Title: Mus musculus Nuclear receptor ROR-beta (Rorb) [Q8R1B8]

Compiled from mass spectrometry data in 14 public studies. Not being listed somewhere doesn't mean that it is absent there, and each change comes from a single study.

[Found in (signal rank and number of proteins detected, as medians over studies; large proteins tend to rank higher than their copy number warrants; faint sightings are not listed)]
  neural retina — rank 2400 of 6200 (2 studies, 2000 to 2700)
  retina — rank 2200 of 4800 (9 studies, middle half 1400 to 2700)
  astrocytes — rank 3900 of 6100 (1 study)

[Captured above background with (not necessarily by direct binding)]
  biotinylated proteins captured from hippocampal CA1 pyramidal neurons of mice | PSD95 intrabody-TurboID vs control TurboID, wild-type mice, 6 months | quantified only in WT 6m PSD95 (n=4)

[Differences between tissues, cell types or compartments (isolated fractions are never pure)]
  Mus musculus | outer nuclear layer vs photoreceptor segments, in control mice | 3.5x higher (n=6)